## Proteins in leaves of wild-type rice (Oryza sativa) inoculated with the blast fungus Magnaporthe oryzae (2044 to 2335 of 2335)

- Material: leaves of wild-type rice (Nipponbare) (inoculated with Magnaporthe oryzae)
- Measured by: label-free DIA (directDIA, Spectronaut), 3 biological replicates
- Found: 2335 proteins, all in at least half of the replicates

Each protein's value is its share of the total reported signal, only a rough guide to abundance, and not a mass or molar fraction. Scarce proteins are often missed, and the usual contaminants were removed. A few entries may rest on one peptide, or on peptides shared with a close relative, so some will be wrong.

LOC_Os12g37590 (Prefoldin subunit 3): 29 ppm, seen in 2 of 3; LOC_Os10g10030 (Protein kinase domain containing protein, expressed): 29 ppm; SUMO1 (Small ubiquitin-related modifier 1): 29 ppm; LOC_Os03g10090 (Mannitol transporter, putative, expressed): 29 ppm, seen in 2 of 3; LOC_Os03g05470 (non-specific serine/threonine protein kinase): 29 ppm; LOC_Os12g13150 (Expressed protein): 29 ppm; LHP1 (Probable chromo domain-containing protein LHP1): 28 ppm; LOC_Os03g46660 (glucan endo-1,3-beta-D-glucosidase): 28 ppm; LOC_Os03g11460 (Expressed protein): 28 ppm; LOC_Os03g28960 (DNA-directed RNA polymerase subunit beta): 28 ppm; LOC_Os03g07580 (Nucleoporin family protein, putative, expressed): 28 ppm; LOC_Os10g32700 (Hypersensitive-induced response protein, putative, expressed): 28 ppm, seen in 2 of 3; LOC_Os10g03830 (Expressed protein): 28 ppm, seen in 2 of 3; LOC_Os10g19860 (Myosin, putative, expressed): 28 ppm; LOC_Os10g20600 (Os10g0346200 protein): 28 ppm; DMAS1 (Deoxymugineic acid synthase 1): 28 ppm; LOC_Os12g41400 (protein-synthesizing GTPase): 28 ppm; DRB3 (Double-stranded RNA-binding protein 3): 27 ppm; LOC_Os12g18729 (Expressed protein): 27 ppm; LOC_Os12g28590 (Cell Division Protein AAA ATPase family, putative, expressed): 27 ppm, seen in 2 of 3; PRMT1 (Protein arginine N-methyltransferase 1): 27 ppm; OBGM (Probable GTP-binding protein OBGM, mitochondrial): 27 ppm; LOC_Os03g03460 (C-terminal binding protein): 27 ppm; ndhM (NAD(P)H-quinone oxidoreductase subunit M, chloroplastic): 27 ppm.
LOC_Os11g42350 (Glutathione synthetase): 27 ppm; CYP75B3 (Flavonoid 3'-monooxygenase CYP75B3): 26 ppm; LOC_Os12g09610 (CCR4-NOT transcription complex subunit 11): 26 ppm; LOC_Os03g05830 (Transposon protein, putative, CACTA, En/Spm sub-class, expressed): 26 ppm; RFS (Galactinol--sucrose galactosyltransferase): 26 ppm; LOC_Os12g17830 (Expressed protein): 26 ppm; LOC_Os03g63330 (aspartate kinase): 26 ppm, seen in 2 of 3; RFC1 (Replication factor C subunit 1): 26 ppm; LOC_Os11g35220 (Os11g0555600 protein): 26 ppm, seen in 2 of 3; Os11g0191400 (Probable NAD kinase 2, chloroplastic): 26 ppm; LOC_Os03g42950 (Retrotransposon protein, putative, Ty3-gypsy subclass): 26 ppm, seen in 2 of 3; LOC_Os03g54770 (Cleavage stimulation factor 50 kDa subunit): 26 ppm, seen in 2 of 3; CAO (Chlorophyllide a oxygenase, chloroplastic): 26 ppm; LOC_Os10g40050 (Os10g0548200 protein): 26 ppm, seen in 2 of 3; CML18 (Probable calcium-binding protein CML18): 26 ppm, seen in 2 of 3; CIN3 (Beta-fructofuranosidase, insoluble isoenzyme 3): 26 ppm, seen in 2 of 3; LOC_Os11g36940 (glucan endo-1,3-beta-D-glucosidase): 26 ppm; LOC_Os03g17450 (Expressed protein): 25 ppm; LOC_Os12g21500 (Ribosomal RNA-processing protein 42): 25 ppm; LOC_Os10g22070 (Glutathione S-transferase): 25 ppm, seen in 2 of 3; LOC_Os12g39320 (Early-responsive to dehydration protein, putative, expressed): 25 ppm, seen in 2 of 3; MGD1 (Probable monogalactosyldiacylglycerol synthase 1, chloroplastic): 25 ppm, seen in 2 of 3; LOC_Os10g41020 (Os10g0559500 protein): 25 ppm; VPS9A (Vacuolar protein sorting-associated protein 9A): 25 ppm.
NAP1;1 (Nucleosome assembly protein 1;1): 25 ppm; Os01g0913000 (Thioredoxin F, chloroplastic): 25 ppm; EGY1 (Probable zinc metalloprotease EGY1, chloroplastic): 25 ppm; LOC_Os03g09860 (Acetyltransferase, GNAT family protein, expressed): 25 ppm; LOC_Os10g41560 (C2 domain-containing protein, putative, expressed): 25 ppm, seen in 2 of 3; IRL8 (Plant intracellular Ras-group-related LRR protein 8): 25 ppm; ACT3 (Actin-3): 25 ppm, seen in 2 of 3; GER8 (Germin-like protein 1-3): 25 ppm; LOC_Os03g60910 (Pentatricopeptide, putative, expressed): 25 ppm, seen in 2 of 3; SCAMP6 (Secretory carrier-associated membrane protein 6): 25 ppm; LOC_Os03g62490 (Prohibitin): 25 ppm; LOC_Os03g59990 (Os03g0814500 protein): 24 ppm, seen in 2 of 3; LOC_Os03g18080 (Transmembrane protein G5p, putative, expressed): 24 ppm; LOC_Os11g16370 (Uridine kinase): 24 ppm, seen in 2 of 3; LOC_Os03g20750 (Mitochondrial import receptor subunit TOM40, putative, expressed): 24 ppm, seen in 2 of 3; LOC_Os03g10400 (Peptidylprolyl isomerase, putative, expressed): 24 ppm; LOC_Os03g10360 (SURF1-like protein): 24 ppm; MUB3 (Membrane-anchored ubiquitin-fold protein 3): 24 ppm, seen in 2 of 3; RAC6 (Rac-like GTP-binding protein 6): 24 ppm, seen in 2 of 3; Cht1 (Chitinase 1): 24 ppm; Os08g0143400 (Lysine-specific histone demethylase 1 homolog 2): 24 ppm, seen in 2 of 3; LOC_Os11g34850 (Maf family protein, putative, expressed): 24 ppm, seen in 2 of 3; LOC_Os03g05260 (Tankyrase 1, putative, expressed): 24 ppm; LOC_Os11g45990 (Os11g0687100 protein): 24 ppm, seen in 2 of 3.
GINT1 (Glucosamine inositolphosphorylceramide transferase 1): 24 ppm; LOC_Os03g20010 (NifU-like domain containing protein, expressed): 23 ppm; LOC_Os03g18560 (Expressed protein): 23 ppm, seen in 2 of 3; DRB1 (Double-stranded RNA-binding protein 1): 23 ppm, seen in 2 of 3; Os03g0215900 (Pentatricopeptide repeat-containing protein ATP4 homolog, chloroplastic): 23 ppm; CPK17 (Calcium-dependent protein kinase 17): 23 ppm; SSII-1 (Soluble starch synthase 2-1, chloroplastic/amyloplastic): 23 ppm, seen in 2 of 3; LOC_Os03g05880 (FAD binding domain containing protein, expressed): 23 ppm; LOC_Os11g45790 (NB-ARC domain containing protein, expressed): 23 ppm; LOC_Os03g17300 (Os03g0281500 protein): 23 ppm, seen in 2 of 3; WNK5 (Probable serine/threonine-protein kinase WNK5): 23 ppm; LECRK3 (G-type lectin S-receptor-like serine/threonine-protein kinase LECRK3): 23 ppm; U2AF35B (Splicing factor U2af small subunit B): 23 ppm; ADA2 (Transcriptional adapter ADA2): 23 ppm; LOC_Os03g63950 (Os03g0856500 protein): 23 ppm, seen in 2 of 3; LOGL7 (Probable cytokinin riboside 5'-monophosphate phosphoribohydrolase LOGL7): 23 ppm; LOC_Os03g31594 (JmjC domain containing protein, expressed): 23 ppm; GPA1 (Guanine nucleotide-binding protein alpha-1 subunit): 22 ppm, seen in 2 of 3; LOC_Os03g17020 (ARF GAP-like zinc finger-containing protein ZIGA2, putative, expressed): 22 ppm, seen in 2 of 3; PP2C13 (Probable protein phosphatase 2C member 13, mitochondrial): 22 ppm; CCC1 (Cation-chloride cotransporter 1): 22 ppm; RPA1A (Replication protein A 70 kDa DNA-binding subunit A): 22 ppm; LOC_Os10g30450 (Heavy metal-associated domain containing protein, expressed): 22 ppm; MON1 (Vacuolar fusion protein MON1 homolog): 22 ppm, seen in 2 of 3.
LOC_Os11g05650 (Dcp1-like decapping family, putative): 22 ppm, seen in 2 of 3; LOC_Os03g52040 (Os03g0730400 protein): 21 ppm; LOC_Os03g15860 (Os03g0265300 protein): 21 ppm, seen in 2 of 3; OBGC1 (Probable GTP-binding protein OBGC1, chloroplastic): 21 ppm, seen in 2 of 3; LOC_Os12g32250 (WRKY transcription factor WRKY24): 21 ppm, seen in 2 of 3; LOC_Os12g13460 (Os12g0236900 protein): 21 ppm; FIE2 (Polycomb group protein FIE1): 21 ppm; Os03g0429000 (Cysteine proteinase inhibitor 8): 21 ppm; LOC_Os12g10320 (Os12g0204500 protein): 21 ppm, seen in 2 of 3; Os03g0698800 (Zinc finger CCCH domain-containing protein 24): 21 ppm; HSP17.9B (17.9 kDa heat shock protein 2): 21 ppm, seen in 2 of 3; LOC_Os11g01270 (Mitochondrial substrate carrier family protein, putative, expressed): 21 ppm, seen in 2 of 3; HAK27 (Potassium transporter 27): 20 ppm, seen in 2 of 3; LOC_Os03g51640 (Expressed protein): 20 ppm; Os04g0337500 (Probable aldo-keto reductase 1): 20 ppm; BASS4 (Probable sodium/metabolite cotransporter BASS4, chloroplastic): 20 ppm; LOC_Os11g47600 (Os11g0702100 protein): 20 ppm; PRMT5 (Protein arginine N-methyltransferase 5): 20 ppm; HRD3 (ERAD-associated E3 ubiquitin-protein ligase component HRD3): 20 ppm, seen in 2 of 3; MPK14 (Mitogen-activated protein kinase 14): 20 ppm, seen in 2 of 3; LOC_Os12g19030 (Copine, putative, expressed): 20 ppm, seen in 2 of 3; LOC_Os10g07200 (Hsp20/alpha crystallin family protein, expressed): 20 ppm; LOC_Os11g04520 (PP2A regulatory subunit TAP46): 20 ppm; LOC_Os03g01910 (Nascent polypeptide-associated complex subunit beta): 20 ppm, seen in 2 of 3.
CYP76M5 (Cytochrome P450 76M5): 19 ppm; LOC_Os03g51440 (Leucine Rich Repeat family protein, expressed): 19 ppm, seen in 2 of 3; LOC_Os03g58780 (Expressed protein): 19 ppm; SSI2 (Stearoyl-[acyl-carrier-protein] 9-desaturase 2, chloroplastic): 19 ppm, seen in 2 of 3; LOC_Os03g57430 (Expressed protein): 19 ppm; THF1 (Protein THYLAKOID FORMATION1, chloroplastic): 19 ppm; NCBP (Eukaryotic translation initiation factor NCBP): 19 ppm; SAPK10 (Serine/threonine-protein kinase SAPK10): 19 ppm; LOC_Os03g16740 (non-specific serine/threonine protein kinase): 19 ppm, seen in 2 of 3; LOC_Os03g57790 (E2 ubiquitin-conjugating enzyme): 19 ppm; LOC_Os03g17580 (Large ribosomal subunit protein uL10c): 19 ppm; LOC_Os10g31900 (Splicing factor 3B subunit 4): 19 ppm, seen in 2 of 3; LOC_Os03g53280 (WD-40 repeat family protein, putative, expressed): 19 ppm; LOC_Os11g11330 (Expressed protein): 18 ppm; LOC_Os11g04930 (Os11g0146500 protein): 18 ppm, seen in 2 of 3; RF2b (Transcription factor RF2b): 18 ppm, seen in 2 of 3; LOC_Os10g05250 (Protein kinase domain containing protein, expressed): 18 ppm, seen in 2 of 3; Os04g0281900 (CASP-like protein 2A1): 18 ppm, seen in 2 of 3; LOC_Os10g22100 (Expressed protein): 18 ppm; PLP2 (Patatin-like protein 2): 18 ppm, seen in 2 of 3; LOC_Os03g20640 (Expressed protein): 18 ppm, seen in 2 of 3; HSP17.9A (17.9 kDa class I heat shock protein): 18 ppm, seen in 2 of 3; LOC_Os03g08440 (Small ribosomal subunit protein uS2): 18 ppm, seen in 2 of 3; LOC_Os11g36060 (Os11g0568600 protein): 18 ppm.
RF2a (Transcription factor RF2a): 17 ppm; LOC_Os03g44830 (Expressed protein): 17 ppm; Os07g0563300 (B3 domain-containing protein Os07g0563300): 17 ppm; LOC_Os03g56500 (Expressed protein): 17 ppm, seen in 2 of 3; LOC_Os03g18410 (DNA-directed RNA polymerases I and III subunit RPAC1): 17 ppm, seen in 2 of 3; LOC_Os10g35020 (Glycosyltransferase, putative, expressed): 17 ppm; LOC_Os03g57300 (Expressed protein): 17 ppm; YSL16 (Probable metal-nicotianamine transporter YSL16): 17 ppm; Os06g0128200 (LIMR family protein Os06g0128200): 17 ppm; PDF1A (Peptide deformylase 1A, chloroplastic): 16 ppm; APX6 (Probable L-ascorbate peroxidase 6, chloroplastic/mitochondrial): 16 ppm, seen in 2 of 3; LOC_Os12g38380 (Os12g0571900 protein): 16 ppm, seen in 2 of 3; Os03g0417800 (Protein SPIRAL1-like 1): 16 ppm; LOC_Os12g07480 (Os12g0173300 protein): 16 ppm; LOC_Os10g30162 (Hsp20/alpha crystallin family protein, expressed): 16 ppm, seen in 2 of 3; EXPB6 (Expansin-B6): 16 ppm, seen in 2 of 3; LOC_Os12g41190 (Os12g0604800 protein): 16 ppm, seen in 2 of 3; LOC_Os10g36470 (Methionine aminopeptidase): 16 ppm; LOC_Os12g06660 (Actin-7, putative, expressed): 16 ppm; LOC_Os03g05020 (PIROGI, putative, expressed): 16 ppm; LOC_Os12g12470 (NADP-dependent oxidoreductase P1, putative, expressed): 16 ppm, seen in 2 of 3; ADK-B (Adenylate kinase 4): 16 ppm; CAMK1 (Calcium/calmodulin-dependent serine/threonine-protein kinase 1): 15 ppm; LOC_Os11g11100 (BZIP transcription factor family protein, expressed): 15 ppm.
LOC_Os03g52730 (Magnesium-dependent phosphatase-1 family protein, expressed): 15 ppm, seen in 2 of 3; LOC_Os03g19390 (aminopyrimidine aminohydrolase): 15 ppm, seen in 2 of 3; ACA6 (Probable calcium-transporting ATPase 6, plasma membrane-type): 15 ppm, seen in 2 of 3; LOG (Cytokinin riboside 5'-monophosphate phosphoribohydrolase LOG): 15 ppm, seen in 2 of 3; LOC_Os03g42130 (Os03g0618300 protein): 15 ppm, seen in 2 of 3; LOC_Os12g37510 (Glycosyltransferase): 15 ppm, seen in 2 of 3; LOC_Os03g05390 (Os03g0147400 protein): 15 ppm, seen in 2 of 3; LOC_Os03g58430 (40S ribosomal protein S15, putative, expressed): 15 ppm; Os04g0394300 (Zinc finger CCCH domain-containing protein 27): 15 ppm, seen in 2 of 3; LOC_Os11g40500 (Os11g0620000 protein): 15 ppm, seen in 2 of 3; Os01g0618500 (DEAD-box ATP-dependent RNA helicase 26): 15 ppm, seen in 2 of 3; XOAT6 (Xylan O-acetyltransferase 6): 15 ppm, seen in 2 of 3; LOC_Os03g42830 (Protein DETOXIFICATION): 15 ppm, seen in 2 of 3; ASA1 (Anthranilate synthase alpha subunit 1, chloroplastic): 15 ppm; LOC_Os03g57460 (Beta-Ig-H3 domain-containing protein, putative, expressed): 15 ppm, seen in 2 of 3; LOC_Os03g58580 (Nodulin family protein, putative, expressed): 15 ppm, seen in 2 of 3; LOC_Os03g06139 (ABC transporter family protein, putative, expressed): 14 ppm, seen in 2 of 3; LOC_Os12g37060 (Expressed protein): 14 ppm, seen in 2 of 3; LOC_Os12g29950 (Nodulin family protein, putative, expressed): 14 ppm; LOC_Os03g15540 (HEAT repeat family protein, expressed): 14 ppm, seen in 2 of 3; BGLU30 (Beta-glucosidase 30): 14 ppm; LOC_Os10g42250 (Expressed protein): 14 ppm; Os06g0327300 (Thioredoxin reductase NTRA): 14 ppm; LOC_Os12g03710 (Heterogeneous nuclear ribonucleoprotein, putative, expressed): 14 ppm, seen in 2 of 3.
LOC_Os03g10100 (Sugar transporter family protein, expressed): 14 ppm; Os02g0301000 (Zinc finger CCCH domain-containing protein 15): 13 ppm, seen in 2 of 3; LOC_Os03g19870 (GPN-loop GTPase): 13 ppm, seen in 2 of 3; LOC_Os11g34320 (Uvb-resistance protein uvr8, possible, putative, expressed): 13 ppm, seen in 2 of 3; LOC_Os11g47500 (Chitinase): 13 ppm, seen in 2 of 3; LOC_Os12g29400 (ABA-responsive protein, putative, expressed): 13 ppm, seen in 2 of 3; Os10g0370000 (Probable protein phosphatase 2C 71): 13 ppm, seen in 2 of 3; TFIIB (Transcription initiation factor IIB): 13 ppm; HXK4 (Hexokinase-4, chloroplastic): 13 ppm, seen in 2 of 3; LOC_Os03g14900 (NB-ARC domain containing protein, expressed): 13 ppm, seen in 2 of 3; Os03g0219700 (DEAD-box ATP-dependent RNA helicase 47B): 13 ppm, seen in 2 of 3; Os07g0613300 (Exportin-T): 13 ppm; LOC_Os10g13670 (RING-type E3 ubiquitin transferase): 13 ppm, seen in 2 of 3; Os02g0150100 (DEAD-box ATP-dependent RNA helicase 35A): 13 ppm; LOC_Os11g37050 (Leucine Rich Repeat family protein, expressed): 13 ppm; Os07g0301200 (DEAD-box ATP-dependent RNA helicase 5): 13 ppm, seen in 2 of 3; LOC_Os03g57160 (Expressed protein): 13 ppm; Os01g0957000 (Probable NAD kinase 1): 13 ppm; LOC_Os03g11240 (Nucleotidyltransferase domain containing protein, expressed): 13 ppm, seen in 2 of 3; RAB5A (Ras-related protein Rab5A): 13 ppm, seen in 2 of 3; LOC_Os12g17070 (Radical S-adenosyl methionine domain-containing protein 1, mitochondrial): 13 ppm, seen in 2 of 3; LOC_Os03g46920 (Expressed protein): 13 ppm, seen in 2 of 3; LOC_Os03g49640 (mitogen-activated protein kinase kinase kinase): 12 ppm; LOC_Os03g06930 (Associated with HOX family protein, expressed): 12 ppm, seen in 2 of 3.
LOC_Os10g38110 (Cytochrome P450 family protein, expressed): 12 ppm, seen in 2 of 3; UBP5 (Inactive ubiquitin-specific protease 5): 12 ppm, seen in 2 of 3; STLP4 (Sialyltransferase-like protein 4): 12 ppm, seen in 2 of 3; LOC_Os10g40390 (GRAS family transcription factor containing protein, expressed): 12 ppm, seen in 2 of 3; LOC_Os11g18730 (Beta-D-xylosidase): 12 ppm; LOC_Os03g24339 (PWWP domain containing protein, expressed): 12 ppm, seen in 2 of 3; Os03g0799700 (Probable GTP-binding protein OBGC2): 12 ppm, seen in 2 of 3; ISU1 (Iron-sulfur cluster assembly protein 1): 12 ppm, seen in 2 of 3; LOC_Os12g39370 (Expressed protein): 12 ppm, seen in 2 of 3; CESA4 (Cellulose synthase A catalytic subunit 4 [UDP-forming]): 11 ppm, seen in 2 of 3; LOC_Os03g42820 (LIM domain-containing protein, putative, expressed): 11 ppm, seen in 2 of 3; LOC_Os03g64280 (Oxidoreductase, 2OG-Fe oxygenase family protein, expressed): 11 ppm; LOC_Os10g34710 (Myosin head family protein, expressed): 11 ppm; LOC_Os03g12140 (glucan endo-1,3-beta-D-glucosidase): 11 ppm; LOC_Os03g02960 (Nascent polypeptide-associated complex alpha subunit, putative, expressed): 11 ppm, seen in 2 of 3; UAM3 (UDP-arabinopyranose mutase 3): 11 ppm; LOC_Os12g25630 (Sulfite oxidase): 11 ppm, seen in 2 of 3; Os10g0467600 (Eukaryotic translation initiation factor isoform 4E-2): 10 ppm, seen in 2 of 3; Os04g0117600 (tRNA-dihydrouridine(47) synthase [NAD(P)(+)]-like): 10 ppm, seen in 2 of 3; LOC_Os03g14860 (G-patch domain containing protein, expressed): 10 ppm; LOC_Os10g23100 (Os10g0377400 protein): 10 ppm, seen in 2 of 3; LOC_Os11g07250 (Receptor kinase-like protein Xa21): 10 ppm; LOC_Os03g22380 (Os03g0344100 protein): 9.9 ppm, seen in 2 of 3; LOC_Os03g09270 (Ubiquitin-specific protease 26, putative, expressed): 9.9 ppm.
LOC_Os03g54780 (non-specific serine/threonine protein kinase): 9.9 ppm; LOC_Os11g30560 (Oxidoreductase, short chain dehydrogenase/reductase family protein, expressed): 9.9 ppm, seen in 2 of 3; LOC_Os03g04390 (Pentatricopeptide, putative, expressed): 9.5 ppm, seen in 2 of 3; LOC_Os03g17710 (Os03g0285900 protein): 9.5 ppm, seen in 2 of 3; LOC_Os11g19250 (Expressed protein): 9.4 ppm; LOC_Os10g37240 (Expressed protein): 9.4 ppm, seen in 2 of 3; GH3.6 (Probable indole-3-acetic acid-amido synthetase GH3.6): 9.4 ppm; LOC_Os03g63700 (Gamma-glutamylcyclotransferase family protein): 9.2 ppm, seen in 2 of 3; HSFA5 (Heat stress transcription factor A-5): 9.1 ppm, seen in 2 of 3; LOC_Os03g17170 (Os03g0279900 protein): 9.1 ppm, seen in 2 of 3; LOC_Os03g51020 (Protein kinase, putative, expressed): 9.1 ppm; GF14B (14-3-3-like protein GF14-B): 9 ppm, seen in 2 of 3; LOC_Os12g42140 (G-patch domain containing protein, expressed): 9 ppm, seen in 2 of 3; Smt2-1 (24-methylenesterol C-methyltransferase 2): 8.8 ppm; LOC_Os12g07300 (Expressed protein): 8.7 ppm, seen in 2 of 3; LOC_Os03g52910 (Expressed protein): 8.5 ppm, seen in 2 of 3; LOC_Os11g11580 (NB-ARC domain containing protein, expressed): 8.2 ppm; LOC_Os12g34330 (Os12g0527800 protein): 8.2 ppm; MYBS3 (Transcription factor MYBS3): 7.6 ppm, seen in 2 of 3; LOC_Os03g05330 (HEAT repeat family protein, expressed): 7.6 ppm, seen in 2 of 3; LOC_Os10g37410 (Os10g0518100 protein): 7.3 ppm, seen in 2 of 3; LOC_Os10g25200 (Expressed protein): 7.2 ppm; LOC_Os03g49710 (30S ribosomal protein S13, putative, expressed): 6.8 ppm, seen in 2 of 3; LOC_Os03g63670 (Expressed protein): 6.7 ppm, seen in 2 of 3.
LOC_Os03g46480 (RanBP1 domain containing protein, expressed): 6.7 ppm, seen in 2 of 3; LOC_Os03g11560 (Digalactosyldiacylglycerol synthase 2, chloroplastic): 6.6 ppm, seen in 2 of 3; RSH1 (Putative GTP diphosphokinase RSH1, chloroplastic): 6.5 ppm, seen in 2 of 3; LOC_Os11g04650 (Uncharacterized protein): 6.5 ppm, seen in 2 of 3; LOC_Os03g51930 (Expressed protein): 6.4 ppm, seen in 2 of 3; LOC_Os11g04950 (Expressed protein): 6 ppm; YSL9 (Probable metal-nicotianamine transporter YSL9): 6 ppm, seen in 2 of 3; Os09g0401200 (TPR repeat-containing thioredoxin TDX): 6 ppm, seen in 2 of 3; Os05g0128200 (Zinc finger CCCH domain-containing protein 33): 6 ppm, seen in 2 of 3; CPK5 (Calcium-dependent protein kinase 5): 5.9 ppm, seen in 2 of 3; LOC_Os10g04180 (NB-ARC domain containing protein, expressed): 5.7 ppm; LOC_Os10g25770 (Transcription initiation factor IIE subunit beta): 5.5 ppm, seen in 2 of 3; LOC_Os03g56630 (Protein FAR1-RELATED SEQUENCE): 4.9 ppm, seen in 2 of 3; LOC_Os11g40200 (Expressed protein): 4.8 ppm, seen in 2 of 3; LOC_Os10g26660 (Expressed protein): 4.7 ppm; STS1 (Transmembrane and coiled-coil domain-containing protein STS1): 4.7 ppm, seen in 2 of 3; LOC_Os11g28980 (Gpi16 subunit, GPI transamidase component family protein, expressed): 4 ppm, seen in 2 of 3; LOC_Os12g32980 (OBERON-like protein): 3.7 ppm, seen in 2 of 3; LOC_Os03g48320 (NB-ARC domain containing protein, expressed): 3.6 ppm; Os05g0239150 (Zinc finger BED domain-containing protein RICESLEEPER 1): 3 ppm, seen in 2 of 3; LOC_Os03g41200 (Os03g0608700 protein): 3 ppm, seen in 2 of 3; LOC_Os10g04570 (NB-ARC domain containing protein): 2.6 ppm; LOC_Os12g06260 (Harpin-induced protein 1 containing protein, expressed): 2.2 ppm, seen in 2 of 3; LOC_Os03g19500 (Os03g0308000 protein): 2.2 ppm, seen in 2 of 3.
LOC_Os12g34500 (Expressed protein): 2 ppm, seen in 2 of 3; LOC_Os03g47940 (GDSL-like Lipase/Acylhydrolase family protein, expressed): 1.9 ppm, seen in 2 of 3; LOC_Os03g58910 (Expressed protein): 1.5 ppm, seen in 2 of 3; Os02g0806900 (Long chain base biosynthesis protein 1b): 0.0068 ppm.